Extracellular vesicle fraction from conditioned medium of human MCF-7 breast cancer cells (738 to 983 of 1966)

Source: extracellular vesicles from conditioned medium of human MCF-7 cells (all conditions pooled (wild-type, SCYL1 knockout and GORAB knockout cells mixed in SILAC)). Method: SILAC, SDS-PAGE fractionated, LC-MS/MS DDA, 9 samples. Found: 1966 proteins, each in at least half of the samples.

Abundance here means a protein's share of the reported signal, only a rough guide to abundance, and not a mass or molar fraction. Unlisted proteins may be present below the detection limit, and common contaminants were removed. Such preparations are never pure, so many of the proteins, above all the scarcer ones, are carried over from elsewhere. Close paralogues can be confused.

rank,gene,description,amount (ppm),known_location
738,PSMC6,26S proteasome regulatory subunit 10B,71,cytoplasm and nucleus
739,HID1,Protein HID1,71,cytoplasm and Golgi
740,HMCN1,Hemicentin-1,71,secreted and extracellular space
741,HNRNPD,Heterogeneous nuclear ribonucleoprotein D0,70,nucleus and cytoplasm
742,EML4,Echinoderm microtubule-associated protein-like 4,70,cytoplasm and cytoskeleton
743,TSN,Translin,69,cytoplasm and nucleus
744,DST,Dystonin,69,cytoplasm and cytoskeleton
745,OSBP,Oxysterol-binding protein 1,69,cytoplasm and cytosol
746,XPO7,Exportin-7,69,cytoplasm and nucleus
747,PTPRJ,Receptor-type tyrosine-protein phosphatase eta,69,cell membrane and cell projection
748,TTN,Titin,69,cytoplasm and nucleus
749,RPL6,Large ribosomal subunit protein eL6,68,cytoplasm and cytosol
750,UBE4A,Ubiquitin conjugation factor E4 A,68,cytoplasm
751,RPL4,Large ribosomal subunit protein uL4,68,cytoplasm
752,QARS1,Glutamine--tRNA ligase,67,cytoplasm and cytosol
753,SNRPD2,Small nuclear ribonucleoprotein Sm D2,67,cytoplasm and cytosol
754,HCFC1,Host cell factor 1,67,cytoplasm and nucleus
755,AGO2,Protein argonaute-2,67,cytoplasm and p-body
756,RPS5,Small ribosomal subunit protein uS7,66,cytoplasm and nucleus
757,GLOD4,Glyoxalase domain-containing protein 4,66,mitochondrion
758,RALB,Ras-related protein Ral-B,66,cell membrane and midbody
759,GGCT,Gamma-glutamylcyclotransferase,66,
760,PPL,Periplakin,66,cell junction and desmosome
761,ACTR1A,Alpha-centractin,65,cytoplasm and cytoskeleton
762,PTPRG,Receptor-type tyrosine-protein phosphatase gamma,65,membrane
763,LMNB1,Lamin-B1,65,nucleus
764,S100A14,Protein S100-A14,65,cytoplasm
765,COPS4,COP9 signalosome complex subunit 4,65,cytoplasm and nucleus
766,RPS26/RPS26P11,Small ribosomal subunit protein eS26,65,cytoplasm and cytosol
767,GDF15,Growth/differentiation factor 15,64,secreted
768,MAN2B2,Epididymis-specific alpha-mannosidase,64,secreted
769,RAB5C,Ras-related protein Rab-5C,63,cell membrane and early endosome membrane
770,CARMIL1,F-actin-uncapping protein LRRC16A,63,cytoplasm and cytoskeleton
771,SRSF7,Serine/arginine-rich splicing factor 7,63,nucleus and cytoplasm
772,NUCB1,Nucleobindin-1,63,Golgi and cytoplasm
773,LAMC2,Laminin subunit gamma-2,63,secreted and extracellular space
774,MYO18A,Unconventional myosin-XVIIIa,63,Golgi and cytoplasm
775,CDC42,Cell division control protein 42 homolog,62,cell membrane and cytoplasm
776,EIF4A3,Eukaryotic initiation factor 4A-III,62,nucleus and cytoplasm
777,SEMA3F,Semaphorin-3F,62,secreted
778,MFGE8,Lactadherin,62,membrane and secreted
779,SLC38A2,Sodium-coupled neutral amino acid symporter 2,62,cell membrane
780,RPL11,Large ribosomal subunit protein uL5,62,nucleus and nucleolus
781,TPM1,Tropomyosin alpha-1 chain,62,cytoplasm and cytoskeleton
782,NT5DC1,5'-nucleotidase domain-containing protein 1,62,
783,SEC23IP,SEC23-interacting protein,62,cytoplasmic vesicle and copii-coated vesicle membrane
784,HNRNPL,Heterogeneous nuclear ribonucleoprotein L,61,nucleus and nucleoplasm
785,MRI1,Methylthioribose-1-phosphate isomerase,61,nucleus and cytoplasm
786,GEMIN5,Gem-associated protein 5,61,nucleus and nucleoplasm
787,ARF1/ARF3,ADP-ribosylation factor 1,61,Golgi and synapse
788,EIF4E,Eukaryotic translation initiation factor 4E,61,cytoplasm and p-body
789,RPS10/RPS10P5,Small ribosomal subunit protein eS10,60,cytoplasm and nucleus
790,RAB3GAP2,Rab3 GTPase-activating protein non-catalytic subunit,60,cytoplasm and endoplasmic reticulum
791,PSMD14,26S proteasome non-ATPase regulatory subunit 14,60,
792,COL1A1,Collagen alpha-1(I) chain,60,secreted and extracellular space
793,RPS23,Small ribosomal subunit protein uS12,60,cytoplasm and cytosol
794,RRM1,Ribonucleoside-diphosphate reductase large subunit,60,cytoplasm
795,CD59,CD59 glycoprotein,60,cell membrane and secreted
796,CUTA,Protein CutA,59,
797,THSD4,Thrombospondin type-1 domain-containing protein 4,59,secreted and extracellular space
798,SRM,Spermidine synthase,59,
799,VTA1,Vacuolar protein sorting-associated protein VTA1 homolog,59,cytoplasm and endosome membrane
800,NMD3,60S ribosomal export protein NMD3,59,cytoplasm and nucleus
801,TRIM25,E3 ubiquitin/ISG15 ligase TRIM25,59,cytoplasm and stress granule
802,PEPD,Xaa-Pro dipeptidase,59,
803,RPL10,Large ribosomal subunit protein uL16,59,cytoplasm
804,PLCB4,"1-phosphatidylinositol 4,5-bisphosphate phosphodiesterase beta-4",58,cell membrane
805,GSPT2,Eukaryotic peptide chain release factor GTP-binding subunit ERF3B,58,cytoplasm
806,STUB1,E3 ubiquitin-protein ligase CHIP,58,cytoplasm and nucleus
807,RPS20,Small ribosomal subunit protein uS10,58,cytoplasm
808,DCAF1,DDB1- and CUL4-associated factor 1,58,cytoplasm and nucleus
809,PSMC4,26S proteasome regulatory subunit 6B,58,cytoplasm and nucleus
810,RAB10,Ras-related protein Rab-10,58,cytoplasmic vesicle membrane and Golgi
811,RPL14,Large ribosomal subunit protein eL14,58,cytoplasm
812,RPL15,Large ribosomal subunit protein eL15,58,cytoplasm
813,SOD1,Superoxide dismutase [Cu-Zn],57,cytoplasm and nucleus
814,LNPEP,Leucyl-cystinyl aminopeptidase,57,cell membrane and secreted
815,APEX1,DNA repair nuclease/redox regulator APEX1,57,nucleus and nucleolus
816,LDHB,L-lactate dehydrogenase B chain,57,cytoplasm and mitochondrion
817,RPL23A,Large ribosomal subunit protein uL23,57,cytoplasm and nucleus
818,CPNE3,Copine-3,57,nucleus and cytoplasm
819,REEP5,Receptor expression-enhancing protein 5,57,endoplasmic reticulum and sarcoplasmic reticulum membrane
820,SEC16A,Protein transport protein Sec16A,56,endoplasmic reticulum and Golgi
821,GALNT6,Polypeptide N-acetylgalactosaminyltransferase 6,56,Golgi
822,MYH14,Myosin-14,56,
823,LARP1,La-related protein 1,56,cytoplasm and cytoplasmic granule
824,SF3A3,Splicing factor 3A subunit 3,56,nucleus
825,PTGES3,Prostaglandin E synthase 3,56,cytoplasm
826,SNRPD3,Small nuclear ribonucleoprotein Sm D3,55,cytoplasm and cytosol
827,RPS19,Small ribosomal subunit protein eS19,55,cytoplasm and nucleus
828,RAB1B,Ras-related protein Rab-1B,55,cytoplasm and membrane
829,FH,"Fumarate hydratase, mitochondrial",55,mitochondrion and cytoplasm
830,LCP1,Plastin-2,55,cytoplasm and cytoskeleton
831,LFNG,"Beta-1,3-N-acetylglucosaminyltransferase lunatic fringe",55,Golgi
832,EPHB4,Ephrin type-B receptor 4,55,cell membrane
833,ACAT2,"Acetyl-CoA acetyltransferase, cytosolic",54,cytoplasm and cytosol
834,AGR2,Anterior gradient protein 2 homolog,54,secreted and endoplasmic reticulum
835,NSUN2,RNA cytosine C(5)-methyltransferase NSUN2,54,nucleus and nucleolus
836,PSMG1,Proteasome assembly chaperone 1,54,cytoplasm and endoplasmic reticulum
837,SLC38A1,Sodium-coupled neutral amino acid symporter 1,54,cell membrane
838,RPS14,Small ribosomal subunit protein uS11,54,cytoplasm and nucleus
839,IGF1R,Insulin-like growth factor 1 receptor,54,cell membrane
840,NPNT,Nephronectin,54,secreted and extracellular space
841,METRNL,Meteorin-like protein,54,secreted
842,PTBP1,Polypyrimidine tract-binding protein 1,54,nucleus
843,POP1,Ribonucleases P/MRP protein subunit POP1,54,nucleus and nucleolus
844,ATP6V1A,V-type proton ATPase catalytic subunit A,53,cytoplasm and cytosol
845,COPS3,COP9 signalosome complex subunit 3,53,cytoplasm and nucleus
846,KYNU,Kynureninase,53,cytoplasm and cytosol
847,H2BC21/H2BC3/H2BC17/…,Histone H2B type 2-E,53,nucleus and chromosome
848,PSMD8,26S proteasome non-ATPase regulatory subunit 8,53,
849,ARFGEF3,Brefeldin A-inhibited guanine nucleotide-exchange protein 3,53,cytoplasm and cytoplasmic vesicle
850,CDH19,Cadherin-19,52,cell membrane
851,H2AZ2/H2AZ1,Histone H2A.V,52,nucleus and chromosome
852,SEPTIN8,Septin-8,52,cytoplasm and cytoskeleton
853,TNKS1BP1,182 kDa tankyrase-1-binding protein,52,nucleus and cytoplasm
854,RBBP4,Histone-binding protein RBBP4,52,nucleus and chromosome
855,ASCC3,Activating signal cointegrator 1 complex subunit 3,52,nucleus and cytoplasm
856,HNRNPA1/HNRNPA1L2,Heterogeneous nuclear ribonucleoprotein A1,52,nucleus and cytoplasm
857,RPL8,Large ribosomal subunit protein uL2,52,cytoplasm
858,H1-5,Histone H1.5,51,nucleus and chromosome
859,PCDHB16,Protocadherin beta-16,51,membrane
860,DNASE2,Deoxyribonuclease-2-alpha,51,lysosome
861,GOT2,"Aspartate aminotransferase, mitochondrial",51,mitochondrion and cell membrane
862,TNPO3,Transportin-3,51,nucleus and cytoplasm
863,WDFY3,WD repeat and FYVE domain-containing protein 3,51,nucleus and cytoplasm
864,EIF6,Eukaryotic translation initiation factor 6,51,cytoplasm and nucleus
865,HEBP2,Heme-binding protein 2,50,cytoplasm and mitochondrion
866,ZZEF1,Zinc finger ZZ-type and EF-hand domain-containing protein 1,50,
867,CDC42BPB,Serine/threonine-protein kinase MRCK beta,50,cytoplasm and cell membrane
868,USP24,Ubiquitin carboxyl-terminal hydrolase 24,49,
869,DDB2,DNA damage-binding protein 2,49,nucleus and chromosome
870,STAT1,Signal transducer and activator of transcription 1-alpha/beta,49,cytoplasm and nucleus
871,MATR3,Matrin-3,49,nucleus
872,PPP6C,Serine/threonine-protein phosphatase 6 catalytic subunit,49,mitochondrion and cytoplasm
873,SNRNP70,U1 small nuclear ribonucleoprotein 70 kDa,48,nucleus and nucleoplasm
874,RPL18,Large ribosomal subunit protein eL18,48,cytoplasm and cytosol
875,SKIC2,Superkiller complex protein 2,48,nucleus and cytoplasm
876,ADGRG1,Adhesion G-protein coupled receptor G1,47,cell membrane and secreted
877,YARS1,"Tyrosine--tRNA ligase, cytoplasmic",47,cytoplasm and nucleus
878,TXNDC5,Thioredoxin domain-containing protein 5,47,endoplasmic reticulum
879,BUB3,Mitotic checkpoint protein BUB3,47,nucleus and chromosome
880,APRT,Adenine phosphoribosyltransferase,47,cytoplasm
881,SEC13,Protein SEC13 homolog,47,cytoplasmic vesicle and copii-coated vesicle membrane
882,EIF3E,Eukaryotic translation initiation factor 3 subunit E,47,cytoplasm and nucleus
883,RPS24,Small ribosomal subunit protein eS24,47,cytoplasm and nucleus
884,BCCIP,BRCA2 and CDKN1A-interacting protein,47,nucleus and cytoplasm
885,UPF2,Regulator of nonsense transcripts 2,46,cytoplasm and perinuclear region
886,CIT,Citron Rho-interacting kinase,46,cytoplasm
887,DOP1B,Protein DOP1B,46,early endosome membrane and Golgi
888,EPS8L2,Epidermal growth factor receptor kinase substrate 8-like protein 2,46,cytoplasm and cell projection
889,RANBP2,E3 SUMO-protein ligase RanBP2,46,nucleus and nuclear pore complex
890,EPS15L1,Epidermal growth factor receptor substrate 15-like 1,46,cell membrane and nucleus
891,DHX29,ATP-dependent RNA helicase DHX29,46,cytoplasm
892,MOB4,MOB-like protein phocein,45,cytoplasm and perinuclear region
893,NUCB2,Nucleobindin-2,45,Golgi and membrane
894,PGM3,Phosphoacetylglucosamine mutase,45,
895,AP3B1,AP-3 complex subunit beta-1,45,cytoplasmic vesicle and clathrin-coated vesicle membrane
896,FUCA1,Tissue alpha-L-fucosidase,45,lysosome
897,PRG4,Proteoglycan 4,45,secreted
898,TPP1,Tripeptidyl-peptidase 1,45,lysosome and melanosome
899,STXBP3,Syntaxin-binding protein 3,45,cytoplasm and cytosol
900,LAMB1,Laminin subunit beta-1,44,secreted and extracellular space
901,CEACAM5,Cell adhesion molecule CEACAM5,44,cell membrane and apical cell membrane
902,RPL21,Large ribosomal subunit protein eL21,44,cytoplasm and cytosol
903,RCC2,Protein RCC2,44,nucleus and nucleolus
904,AP2S1,AP-2 complex subunit sigma,44,cell membrane and membrane
905,KPNA4,Importin subunit alpha-3,43,cytoplasm and nucleus
906,NAP1L4,Nucleosome assembly protein 1-like 4,43,nucleus and cytoplasm
907,WASHC4,WASH complex subunit 4,43,early endosome
908,PYCR3,Pyrroline-5-carboxylate reductase 3,43,cytoplasm
909,HDAC2,Histone deacetylase 2,43,nucleus and cytoplasm
910,GNB1,Guanine nucleotide-binding protein G(I)/G(S)/G(T) subunit beta-1,43,
911,HSPE1,"10 kDa heat shock protein, mitochondrial",43,mitochondrion
912,DLG1,Disks large homolog 1,43,cell membrane and basolateral cell membrane
913,ABI3BP,Target of Nesh-SH3,43,secreted
914,PPT1,Palmitoyl-protein thioesterase 1,43,lysosome and secreted
915,NEU1,Sialidase-1,43,lysosome and cell membrane
916,ELOB,Elongin-B,42,nucleus
917,CCAR1,Cell division cycle and apoptosis regulator protein 1,42,cytoplasm and perinuclear region
918,DDX6,Probable ATP-dependent RNA helicase DDX6,42,cytoplasm and p-body
919,RPL3,Large ribosomal subunit protein uL3,42,nucleus and nucleolus
920,SHTN1,Shootin-1,42,perikaryon and cell projection
921,PSMD4,26S proteasome non-ATPase regulatory subunit 4,42,
922,BPNT1,"3'(2'),5'-bisphosphate nucleotidase 1",42,
923,NAGK,N-acetyl-D-glucosamine kinase,42,
924,CAT,Catalase,42,peroxisome
925,IGSF8,Immunoglobulin superfamily member 8,42,cell membrane
926,CTSB,Cathepsin B,42,lysosome and melanosome
927,VBP1,Prefoldin subunit 3,42,cytoplasm and nucleus
928,RPL13A,Large ribosomal subunit protein uL13,42,cytoplasm
929,SLC7A2,Cationic amino acid transporter 2,41,cell membrane
930,GNA13,Guanine nucleotide-binding protein subunit alpha-13,41,cell membrane and melanosome
931,UBR2,E3 ubiquitin-protein ligase UBR2,41,nucleus and chromosome
932,DDX17,Probable ATP-dependent RNA helicase DDX17,41,nucleus and nucleolus
933,PVR,Poliovirus receptor,41,cell membrane and secreted
934,CTNND1,Catenin delta-1,41,cell junction and adherens junction
935,SMS,Spermine synthase,41,
936,GPC6,Glypican-6,41,cell membrane and secreted
937,RTN4,Reticulon-4,41,endoplasmic reticulum and cell membrane
938,PTPA,Serine/threonine-protein phosphatase 2A activator,41,cytoplasm and nucleus
939,CD276,CD276 antigen,40,membrane
940,WASHC5,WASH complex subunit 5,40,cytoplasm and cytosol
941,SPARCL1,SPARC-like protein 1,40,secreted and extracellular space
942,HNRNPH1,Heterogeneous nuclear ribonucleoprotein H,40,nucleus and nucleoplasm
943,RET,Proto-oncogene tyrosine-protein kinase receptor Ret,40,cell membrane and endosome membrane
944,CAPNS1,Calpain small subunit 1,40,cytoplasm and cell membrane
945,RPL28,Large ribosomal subunit protein eL28,40,cytoplasm
946,RNF213,E3 ubiquitin-protein ligase RNF213,40,cytoplasm and cytosol
947,PTPN23,Tyrosine-protein phosphatase non-receptor type 23,40,nucleus and cytoplasm
948,HMGB2,High mobility group protein B2,40,nucleus and chromosome
949,RRM2B,Ribonucleoside-diphosphate reductase subunit M2 B,40,cytoplasm and nucleus
950,LXN,Latexin,39,cytoplasm
951,ITGB5,Integrin beta-5,39,cell membrane
952,OGA,Protein O-GlcNAcase,39,nucleus and cytoplasm
953,HAT1,Histone acetyltransferase type B catalytic subunit,39,nucleus and mitochondrion
954,EIF3J,Eukaryotic translation initiation factor 3 subunit J,39,cytoplasm
955,ACOT7,Cytosolic acyl coenzyme A thioester hydrolase,39,cytoplasm and cytosol
956,DYNC1I2,Cytoplasmic dynein 1 intermediate chain 2,39,cytoplasm and cytoskeleton
957,SNRPE,Small nuclear ribonucleoprotein E,38,cytoplasm and cytosol
958,KNTC1,Kinetochore-associated protein 1,38,cytoplasm and nucleus
959,ANXA4,Annexin A4,38,zymogen granule membrane
960,TBC1D9B,TBC1 domain family member 9B,38,membrane
961,BLMH,Bleomycin hydrolase,38,cytoplasm and cytoplasmic granule
962,CBR1,Carbonyl reductase [NADPH] 1,38,cytoplasm
963,CAPZA2,F-actin-capping protein subunit alpha-2,38,
964,EIF3F,Eukaryotic translation initiation factor 3 subunit F,38,cytoplasm
965,COL5A1,Collagen alpha-1(V) chain,38,secreted and extracellular space
966,OPLAH,5-oxoprolinase,38,cytoplasm and cytosol
967,MAN2B1,Lysosomal alpha-mannosidase,38,lysosome
968,RNASET2,Ribonuclease T2,38,secreted and lysosome
969,RPL24,Large ribosomal subunit protein eL24,38,cytoplasm
970,SYNE2,Nesprin-2,37,nucleus and sarcoplasmic reticulum membrane
971,PAFAH1B1,Platelet-activating factor acetylhydrolase IB subunit beta,37,cytoplasm and cytoskeleton
972,EHD1,EH domain-containing protein 1,37,recycling endosome membrane and early endosome membrane
973,NIT2,Omega-amidase NIT2,37,cytoplasm
974,PLXNA1,Plexin-A1,37,cell membrane
975,RAB35,Ras-related protein Rab-35,37,cell membrane and membrane
976,HTATSF1,17S U2 SnRNP complex component HTATSF1,37,nucleus and chromosome
977,NDRG1,Protein NDRG1,37,cytoplasm and cytosol
978,SHMT1,"Serine hydroxymethyltransferase, cytosolic",37,cytoplasm
979,PSME3,Proteasome activator complex subunit 3,37,nucleus and cytoplasm
980,ADK,Adenosine kinase,37,nucleus and cytoplasm
981,BZW1,eIF5-mimic protein 2,36,
982,PLBD2,Putative phospholipase B-like 2,36,lysosome
983,TMOD3,Tropomodulin-3,36,cytoplasm and cytoskeleton